# LSR Lipolysis stimulated lipoprotein receptor, Canis lupus

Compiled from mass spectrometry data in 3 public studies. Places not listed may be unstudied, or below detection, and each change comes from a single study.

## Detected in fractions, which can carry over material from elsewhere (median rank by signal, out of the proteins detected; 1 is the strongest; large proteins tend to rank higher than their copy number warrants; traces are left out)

• MDCK cells, extracellular vesicles	#150 of 780 (1 study)

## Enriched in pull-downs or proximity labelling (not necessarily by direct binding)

• anti-GFP pull-downs from MDCK-C7 cells expressing tagged human claudins or GFP; claudin 12 pull-down vs GFP alone: 16x (n=4)
• streptavidin pull-downs of APEX2 proximity-labelled proteins from MDCK-II cells; Pals1-APEX2-EGFP with H2O2 (0 min) vs no-peroxide control: quantified only in Pals1 0 min (n=3)